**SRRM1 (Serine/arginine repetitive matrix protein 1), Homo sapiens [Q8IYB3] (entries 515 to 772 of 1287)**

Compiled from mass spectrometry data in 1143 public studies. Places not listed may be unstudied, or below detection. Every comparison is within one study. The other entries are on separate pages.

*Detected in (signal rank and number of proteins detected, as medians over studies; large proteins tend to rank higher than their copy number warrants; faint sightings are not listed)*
• endothelial colony forming cells; rank 2800 of 8300 (1 study)
• hESC-derived organoids; rank 2600 of 7200 (1 study)
• SK-OV-3 cells; rank 2000 of 3900 (5 studies, 530 to 2700)
• HGEK-16 gingival keratinocytes (Homo sapiens with Aggregatibacter aphrophilus); rank 1800 of 3300 (1 study)
• pancreatic stellate cells; rank 2000 of 4200 (1 study)
• A-498 cells; rank 2300 of 5300 (2 studies, 2000 to 2500)
• EBC-1 cells; rank 2600 of 7100 (1 study)
• pancreatic tumor; rank 2900 of 8200 (2 studies, 2100 to 3700)
• monocyte-derived mature dendritic cells (Homo sapiens with Human alphaherpesvirus 2); rank 2000 of 3900 (1 study)
• lentoid bodies; rank 3000 of 8700 (1 study)
• iPSC-derived midbrain progenitor cells; rank 2600 of 6700 (1 study)
• Hep3B2.1-7 cells; rank 2600 of 6600 (1 study)
• cortical plate; rank 1600 of 2600 (1 study)
• kidney tubulointerstitium; rank 2600 of 6800 (1 study)
• breast tumor; rank 2200 of 4700 (4 studies, 1300 to 2700)
• bronchial epithelial cells; rank 1900 of 3600 (2 studies, 1100 to 2800)
• glioblastoma tumor; rank 1800 of 3100 (1 study)
• UM-UC-3 cells; rank 2300 of 5200 (1 study)
• mesenchymal stem cells; rank 2700 of 6900 (2 studies, 2600 to 2800)
• mature monocyte-derived dendritic cells (Homo sapiens with human herpesvirus 2); rank 2000 of 3800 (1 study)
• macrophages; rank 2000 of 3900 (1 study)
• H4 cells; rank 2300 of 5100 (1 study)
• HepaRG cells; rank 1500 of 2200 (1 study)
• Hs 766T cells; rank 1600 of 2400 (2 studies, 1300 to 1900)
• intracellular in epithelial cells (Pseudomonas aeruginosa with Homo sapiens); rank 2100 of 4200 (1 study)
• iPSC-derived midbrain dopaminergic neurons; rank 2700 of 6800 (2 studies, 2600 to 2900)
• amniotic fluid cells; rank 1700 of 2700 (1 study)
• pheochromocytoma cells; rank 2000 of 3600 (1 study)
• UPMM2 cells; rank 1800 of 3000 (1 study)
• differentiated neural progenitor cells; rank 2600 of 5900 (1 study)
• myoblasts; rank 1900 of 3400 (1 study)
• H4 neuroglioma cells; rank 2000 of 3500 (1 study)
• Huh7 cells (Homo sapiens with SARS coronavirus); rank 2700 of 6500 (1 study)
• microglia; rank 2900 of 7200 (1 study)
• EA.hy926 cells; rank 3000 of 7900 (2 studies, 2100 to 3900)
• tumor pericytes; rank 2500 of 5600 (1 study)
• nasal epithelium ALI culture (Homo sapiens with Severe acute respiratory syndrome coronavirus 2); rank 2200 of 4300 (1 study)
• frontal lobe; rank 1800 of 2900 (1 study)
• melanoma; rank 2900 of 7300 (3 studies, 2100 to 3700)
• nasal epithelium ALI culture; rank 2300 of 4300 (1 study)
• WM239A cells; rank 2900 of 7200 (1 study)
• skin; rank 2000 of 3400 (6 studies, 510 to 2500)
• exocrine pancreas parenchyma; rank 2600 of 5900 (1 study)
• skin tumor; rank 2800 of 6500 (1 study)
• placental villi; rank 2000 of 3200 (1 study)
• UPMM3 cells; rank 2000 of 3200 (1 study)
• bone marrow mesenchymal progenitor cells; rank 2000 of 3500 (1 study)
• granulosa cells; rank 2500 of 5200 (2 studies, 1900 to 3100)
• myoblasts (Homo sapiens with Zika virus); rank 2000 of 3300 (1 study)
• hepatocytes; rank 2500 of 5100 (3 studies, 2000 to 2600)
• SaOS-2 cells; rank 2900 of 7000 (1 study)
• low-density neutrophils; rank 2000 of 3200 (1 study)
• HGEK-16 gingival keratinocytes (Homo sapiens with Aggregatibacter actinomycetemcomitans); rank 2000 of 3300 (1 study)
• skin fibroblasts; rank 2300 of 4400 (7 studies, 1300 to 3100)
• SK-N-BE(2)-C cells; rank 2400 of 4700 (1 study)
• pancreas; rank 2800 of 6200 (3 studies, 1800 to 3200)
• HEK293A cells; rank 2300 of 4400 (1 study)
• SNU-423 cells; rank 2900 of 6600 (1 study)
• breast; rank 2900 of 6600 (2 studies, 1300 to 4500)
• pancreatic tumor epithelium; rank 2000 of 3200 (1 study)
• bone marrow mesenchymal stem cells; rank 2700 of 5500 (2 studies, 1300 to 4000)
• luminal progenitor cells; rank 2700 of 5800 (1 study)
• sonicate fluid; rank 1900 of 2700 (1 study)
• monocyte-derived mature dendritic cells (Homo sapiens with Human alphaherpesvirus 1); rank 2200 of 3900 (1 study)
• urinary bladder; rank 2400 of 4600 (1 study)
• colon mucosa; rank 2200 of 3700 (2 studies, 1900 to 2500)
• SEM cells; rank 3300 of 8100 (1 study)
• neutrophils; rank 2100 of 3200 (3 studies, 1500 to 3100)
• HFF-1 cells (Homo sapiens with Monkeypox virus); rank 2000 of 3000 (1 study)
• pancreatic cancer cell lines; rank 2200 of 3500 (1 study)
• articular chondrocytes; rank 3100 of 7200 (1 study)
• cardiac organoids; rank 2600 of 5200 (2 studies, 2600 to 2700)
• midbrain organoids; rank 2400 of 4400 (2 studies, 1200 to 3600)
• placental villi (Homo sapiens with Zika virus); rank 2100 of 3200 (1 study)
• OVSAHO cells; rank 2600 of 5000 (1 study)
• patient-derived tumoroids; rank 3000 of 6600 (1 study)
• trophectoderm stem cells; rank 2000 of 3000 (1 study)
• osteosarcoma cells; rank 3100 of 7100 (1 study)
• soleus muscle; rank 2500 of 4700 (2 studies, 2300 to 2700)
• colon goblet cells; rank 3100 of 6800 (1 study)
• LNCaP AI cells; rank 3100 of 6700 (1 study)
• HFFF-TERT fibroblasts (Homo sapiens with human cytomegalovirus); rank 2900 of 5800 (1 study)
• paraganglioma; rank 2200 of 3500 (1 study)
• HMEC-1 cells; rank 2200 of 3300 (1 study)
• vertebra; rank 2900 of 5700 (1 study)
• liver spheroids; rank 2900 of 5900 (1 study)
• bone marrow mesenchymal stromal cells; rank 2900 of 5800 (1 study)
• lung adenocarcinoma cells; rank 3200 of 7100 (2 studies, 950 to 5500)
• limbal epithelial stem cells; rank 2500 of 4100 (1 study)
• exocrine pancreas; rank 2900 of 5800 (2 studies, 2300 to 3500)
• bronchial epithelial cells (Homo sapiens with Severe acute respiratory syndrome coronavirus 2); rank 2800 of 5400 (1 study)
• LX-2 cells; rank 3300 of 7300 (2 studies, 2400 to 4200)
• craniopharyngioma; rank 2300 of 3600 (1 study)
• glioblastoma cells; rank 3100 of 6400 (5 studies, 1100 to 4200)
• aortic endothelial cells; rank 3100 of 6100 (2 studies, 2400 to 3800)
• blood neutrophils; rank 2500 of 4100 (5 studies, 2000 to 2900)
• prefrontal cortex; rank 3600 of 8500 (1 study)
• stem cell-derived cardiomyocyte aggregates; rank 2500 of 4000 (1 study)
• olfactory mucosa; rank 2300 of 3300 (1 study)
• skin organoid epidermis; rank 3300 of 7100 (1 study)
• cardiac microtissue; rank 2300 of 3300 (1 study)
• kidney endothelial cells; rank 3700 of 8500 (1 study)
• bile duct; rank 2700 of 4600 (1 study)
• brain endothelial cells; rank 3700 of 8500 (1 study)
• induced hepatocytes; rank 3100 of 5900 (1 study)
• monocyte-derived mature dendritic cells; rank 2500 of 3900 (1 study)
• pancreatic stroma; rank 2900 of 5300 (1 study)
• CaOV3 cells; rank 2900 of 5000 (1 study)
• KURAMOCHI cells; rank 2900 of 5100 (1 study)
• interventricular septum; rank 3000 of 5400 (1 study)
• carotid atherosclerotic plaque; rank 2700 of 4400 (1 study)
• giant cell tumor of bone cells; rank 3500 of 7000 (1 study)
• MAST109 cells; rank 3900 of 8700 (1 study)
• ES-2 cells; rank 2900 of 4800 (1 study)
• lung endothelial cells; rank 3900 of 8500 (1 study)
• KCNR cells; rank 3900 of 8700 (1 study)
• bronchial epithelial cells (Homo sapiens with Severe acute respiratory syndrome-related coronavirus); rank 3100 of 5400 (1 study)
• pancreatic islets; rank 3100 of 5200 (2 studies, 1900 to 4300)
• gingival fibroblasts (Homo sapiens with Human alphaherpesvirus 1); rank 3100 of 5200 (1 study)
• blood outgrowth endothelial cells; rank 3900 of 8300 (1 study)
• metastatic pancreatic ductal adenocarcinoma tumor; rank 3600 of 7000 (1 study)
• white matter; rank 3600 of 6900 (1 study)
• retinal pigment epithelium; rank 3600 of 7100 (1 study)
• cardiac endothelial cells; rank 4000 of 8400 (1 study)
• liver; rank 3200 of 5200 (8 studies, middle half 2300 to 3400)
• jejunal enterocytes; rank 3400 of 6200 (1 study)
• NIH:OVCAR-3 cells; rank 3100 of 4900 (1 study)
• liver endothelial cells; rank 4100 of 8400 (1 study)
• telencephalic organoids; rank 3400 of 5900 (1 study)
• iPSC-derived macrophages; rank 3200 of 5300 (3 studies, 1900 to 4800)
• Mast97 cells; rank 4200 of 8700 (1 study)
• skull; rank 3200 of 5100 (1 study)
• IMR-90 cells; rank 4000 of 7500 (1 study)
• jejunal enteroids; rank 3800 of 6700 (1 study)
• skeletal muscle; rank 3300 of 5100 (1 study)
• high-grade glioma; rank 3200 of 4600 (1 study)
• synovial membrane; rank 4000 of 7000 (1 study)
• liver metastasis; rank 4100 of 7000 (1 study)
• cerebral cortex; rank 3600 of 5200 (2 studies, 2600 to 4700)
• Flp-In T-REx 293 cells; rank 4600 of 8300 (1 study)
• osteoblasts; rank 4300 of 7100 (1 study)
• jejunal mucosa; rank 4100 of 6400 (1 study)
• VL-17A cells; rank 4100 of 6100 (1 study)
• iPSC-derived dopaminergic neurons; rank 5200 of 8800 (1 study)
• mesangial cells; rank 4700 of 6800 (1 study)
• thoracic aorta; rank 4700 of 6800 (1 study)

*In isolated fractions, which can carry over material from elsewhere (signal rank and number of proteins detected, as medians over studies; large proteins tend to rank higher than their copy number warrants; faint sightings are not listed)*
• iPSC-derived cardiac fibroblast matrix, decellularized extracellular matrix; rank 140 of 5700 (1 study)
• HEK293F cells, nucleus; rank 150 of 5100 (1 study)
• Huh7 cells, cytoplasm; rank 260 of 5700 (1 study)
• HEK293 cells, nucleus; rank 120 of 1200 (1 study)
• KBM-7 cells, chromatin; rank 230 of 3200 (1 study)
• H1299 cells, nuclear inclusions; rank 240 of 3300 (1 study)
• HEK293 cells, polysome fractions 11-20; rank 210 of 2300 (1 study)
• HAP1 cells, nucleus; rank 260 of 2400 (1 study)
• U2OS cells, microtubule-enriched residue; rank 290 of 2800 (1 study)
• fibroblasts, nucleus (Homo sapiens with Murine respirovirus); rank 460 of 6600 (1 study)
• Huh7 cells, nucleus; rank 380 of 4200 (1 study)
• fibroblasts, nucleus; rank 480 of 6600 (1 study)
• SU-DHL-5 cells, chromatin; rank 350 of 3400 (1 study)
• U2OS cells, SDS-insoluble fraction; rank 190 of 1000 (1 study)
• HCT116 cells, nucleoli; rank 190 of 970 (1 study)
• Jurkat cells, nucleus; rank 280 of 1900 (1 study)
• HCT116 cells, nucleus; rank 420 of 2700 (3 studies, 240 to 770)
• HEK293 cells, chromatin; rank 540 of 4500 (1 study)
• naive pluripotent stem cells, chromatin; rank 610 of 5600 (1 study)
• SUP-B15 cells, cell surface; rank 400 of 2300 (1 study)
• REH cells, nucleus; rank 310 of 1400 (1 study)
• HEK293 cells, nucleoplasm; rank 510 of 3700 (2 studies, 420 to 610)
• MM.1S cells, cell surface; rank 470 of 2900 (1 study)
• HF-TERT fibroblasts, cell surface (Homo sapiens with human cytomegalovirus); rank 360 of 1700 (1 study)
• HEK293 cells, Sarkosyl-soluble fraction; rank 510 of 3300 (1 study)
• BV-173 cells, cell surface; rank 440 of 2500 (1 study)
• REH cells, cell surface; rank 480 of 2300 (1 study)
• HCT116 cells, cytoplasm; rank 580 of 3200 (1 study)
• SH-SY5Y cells, cell surface; rank 490 of 2300 (1 study)
• BLaER1 cells, chromatin; rank 710 of 4800 (1 study)
• RPMI 8226 cells, cell surface; rank 550 of 2900 (2 studies, 470 to 640)
• U2OS cells, nucleus; rank 500 of 2300 (2 studies, 390 to 620)
• RPE1 cells, DNA-protein cross-links; rank 490 of 2200 (1 study)
• U2OS cells, chromatin; rank 730 of 4400 (2 studies, 630 to 840)
• plasma cells, cell surface; rank 670 of 3500 (1 study)
• RS4;11 cells, cell surface; rank 590 of 2600 (1 study)
• C-33 A cells, cytoplasm; rank 600 of 2300 (1 study)
• kidney organoids, cellular fraction; rank 820 of 4100 (1 study)
• BEL-1 cells, cell surface; rank 620 of 2300 (1 study)
• EBV B lymphoblastoid cells, cell surface; rank 680 of 2700 (1 study)
• HEK293 cells, polysome fractions 9-10; rank 710 of 2900 (1 study)
• SEM cells, cell surface; rank 660 of 2400 (1 study)
• RPE1 cells, chromatin; rank 960 of 4600 (1 study)
• MDS-L cells, nucleus; rank 710 of 2400 (1 study)
• AMO-1 cells, cell surface; rank 840 of 3400 (1 study)
• L363 cells, cell surface; rank 810 of 3000 (1 study)
• HEK293T cells, mitochondria; rank 800 of 2700 (1 study)
• K562 cells, NP-40-soluble fraction; rank 1100 of 5400 (1 study)
• engineered vascular tissue, ECM-enriched extract (guanidine); rank 1400 of 7800 (1 study)
• K562 cells, lysosomes; rank 1100 of 3700 (1 study)
• angular gyrus, sarkosyl-insoluble fraction; rank 1200 of 4000 (1 study)
• HEK293F cells, cytoplasm; rank 1400 of 5700 (1 study)
• HEK293 cells, soluble fraction; rank 1200 of 4300 (1 study)

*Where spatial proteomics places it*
• nucleus; U2OS cells, NCI-H1568 cells, NCI-H1975 cells, NCI-H2009 cells, NCI-H727 cells, HEK293 cells, SGBS preadipocytes, THP-1 cells, HCT116 cells, CFBE41o- cells
• nucleosol; HCC827 cells, MCF7 cells, NCI-H322 cells

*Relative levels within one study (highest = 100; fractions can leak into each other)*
• HCC2157 cells 100, HCC1599 cells 37, SUM185PE cells 31, MDA-MB-231 cells 27, down to MDA-MB-468 cells 25
• embryoid bodies 100, induced pluripotent stem cells 88, foreskin fibroblasts 48
• embryonic stem cells 100, embryoid bodies 97, foreskin fibroblasts 56
• OCI-AML2 cells 100, EOL-1 cells 96, OCI-AML5 cells 94, THP-1 cells 93, down to HL-60 cells 44
• KYSE-270 cells 100, SU.86.86 cells 97, COR-L24 cells 61, TT cells 45
• embryonic stem cells 100, 2102Ep cells 87, foreskin fibroblasts 39
• induced pluripotent stem cells 100, iPSC-derived endothelial cells 35, HUVEC 19
• HCT116 cells 100, HEK293T cells 82, U2OS cells 59, RPE1 cells 57
• HPAC cells 100, PANC-1 cells 96, MIA PaCa-2 cells 96, SW1990 cells 80, down to Panc 10.05 cells 46
• GIN28 cells 100, GIN8 cells 78, GIN31 cells 75, astrocytes 43
• fractions of neural stem cells: nucleus 100, whole 48, cytosol 42

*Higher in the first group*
• triple-negative breast tumor vs matched adjacent non-tumor tissue — surgically resected breast tissue from patients with triple-negative breast cancer — 1.5-fold (n=9)
• vaccinia virus infection (18 h) vs mock — human HFFF-TERT fibroblasts, cell-surface glycoprotein enrichment — 2.2-fold (n=2)
• 25 µM mitragynine (24 h) vs DMSO vehicle — human HT-29 colorectal adenocarcinoma cells — 1.8-fold (n=5)
• 50 µM mitragynine (24 h) vs DMSO vehicle — human HT-29 colorectal adenocarcinoma cells — 2.8-fold (n=5)
• poliovirus (3 h) vs mock — polysomes isolated from human Huh7 cells — 3.7-fold (n=3)
• poliovirus (4 h) vs mock — polysomes isolated from human Huh7 cells — 4.6-fold (n=3)
• day 14 of neuronal induction vs undifferentiated iPSCs — human iPSC-derived cells carrying doxycycline-inducible NGN2, cultured feeder-free — 1.7-fold (n=3)
• iPSC 201B7 vs parental dermal fibroblasts — human induced pluripotent stem cells 201B7 vs human dermal fibroblasts HDF1388 in culture — 3.7-fold (n=3)
• JC polyomavirus infection (day 21) vs mock infection — small extracellular vesicles from the supernatant of human iPSC-derived astrocytes — 6.8-fold (n=4)
• JC polyomavirus infection (day 28) vs mock infection — small extracellular vesicles from the supernatant of human iPSC-derived astrocytes — 5-fold (n=4)
• hepatocellular carcinoma tumor vs adjacent non-tumor tissue — liver tissue from patients with hepatocellular carcinoma — 2-fold (n=124)
• large cell neuroendocrine carcinoma vs adenocarcinoma — early-stage non-small cell lung cancer tumours — 1.7-fold (n=10)
• wild-type CXCR4 overexpression vs control — human MDA-MB-231 breast cancer cells — 1.6-fold (n=3)
• COX4I1 sgRNA vs control sgRNA — mitochondria isolated from human MOLM-13 Cas9-expressing leukemia cells — 1.5-fold (n=3)
• 100 nM crenolanib vs DMSO control — human MOLM-14 acute myeloid leukemia cells — 1.3-fold (n=3)
• pancreatoblastoma vs normal — formalin-fixed paraffin-embedded pancreas tissue from people — 1.8-fold (n=9)
• pancreatoblastoma vs acinar cell carcinoma — formalin-fixed paraffin-embedded pancreas tissue from people — 1.9-fold (n=10)
• JNJ-64619178 plus indisulam (96 h) vs DMSO — human PSN1 pancreatic cancer cells — 1.8-fold (n=8)
• retinoic acid (7 days) vs vehicle — human SH-SY5Y neuroblastoma cells — 1.9-fold (n=3)
• oxaliplatin vs untreated, both with scramble siRNA — human SW620 colorectal cancer cells — 3.4-fold (n=3)
• H2O2 (60 min) vs untreated — chromatin fraction of human U2OS cells — 1.7-fold (n=4)
• TNF plus Smac mimetic plus IDN-6556 (7 h) vs untreated — culture supernatant of human U937 cells — 3.4-fold (n=4)

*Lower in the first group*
• PRDX6 knockdown vs control siRNA — human A549 lung carcinoma cells — 1.6-fold (n=3)
• PRDX6 knockdown vs control siRNA, both with 4 Gy ionizing radiation — human A549 lung carcinoma cells — 1.5-fold (n=3)
• term vs second trimester gestation — extracellular vesicles isolated from human amniotic fluid — 560-fold (n=6)
• osteogenic induction for 14 days vs growth medium (day 0), mock control cells — human ASC/TERT1 adipose-derived mesenchymal stem cells carrying an empty vector — 2.2-fold (n=3)
• osteogenic induction for 14 days vs growth medium (day 0), control shRNA cells — human ASC/TERT1 adipose-derived mesenchymal stem cells carrying a control shRNA vector — 1.5-fold (n=3)
• paraquat (100 µM, 24 h) vs untreated — primary human brain microvascular endothelial cells — 2.2-fold (n=3)
• cortical organoids (BrainPhys medium) vs undifferentiated iPSCs — 10-week cortical organoids differentiated from human induced pluripotent stem cells vs human induced pluripotent stem cells (UCLiOO017-A-1 line) — 1.9-fold (n=3)
• 30 days of differentiation vs undifferentiated stem cells — human neocortex-derived neuroepithelial stem cell cultures — 1.6-fold (n=3)
• 90 days of differentiation vs undifferentiated stem cells — human neocortex-derived neuroepithelial stem cell cultures — 1.8-fold (n=3)
• 120 days of differentiation vs undifferentiated stem cells — human neocortex-derived neuroepithelial stem cell cultures — 4-fold (n=2)
• YRDC knockdown vs control knockdown, both in high threonine medium — human GSC456 glioblastoma stem cells — 1.4-fold (n=4)
• CSC-enriched spheroids in serum-free 3D culture vs adherent parental cells in serum-containing medium — human HCT116 colorectal cancer cells — 1.7-fold (n=3)
• AIFM1 knockout vs wild type — AIFM1 complex size-exclusion fractions (100-200 kDa) of lysates from human HEK293T cells — 1.7-fold (n=4)
• cysteine-free medium vs complete medium (24 h) — human HEK293T cells — 2-fold (n=4)
• 14 days on 2D polystyrene vs day 0 — CD34-positive hematopoietic stem cells from mobilized peripheral blood of healthy donors, expanded in vitro — 1.5-fold (n=4)
• day 12 of hepatogenic differentiation vs day 0 undifferentiated — human induced pluripotent stem cells undergoing hepatogenic differentiation — 2-fold (n=4)
• day 12 of HC3X differentiation vs day 0 undifferentiated — human induced pluripotent stem cells undergoing hepatogenic differentiation — 2.5-fold (n=4)
• day 20 of HC3X differentiation vs day 0 undifferentiated — human induced pluripotent stem cells undergoing hepatogenic differentiation — 3.1-fold (n=4)
• testosterone, follistatin and myokine cocktail combined vs untreated — human embryonic stem cell-derived skeletal muscle myotubes (GENEA016 line) differentiated in culture — 2.3-fold (n=3)
• follistatin vs untreated — human embryonic stem cell-derived skeletal muscle myotubes (GENEA016 line) differentiated in culture — 1.9-fold (n=3)
• Torin2 (24 h) vs DMSO — human HMC3 microglial cells — 1.6-fold (n=3)
• ionizing radiation-induced senescence vs proliferating cells — human hTERT RPE-1 retinal pigment epithelial cells — 2-fold (n=4)
• MERS-CoV infection (24 h) vs mock — human Huh7 hepatoma cells — 1.4-fold (n=3)
• SARS-CoV infection (24 h) vs mock — human Huh7 hepatoma cells — 2.5-fold (n=3)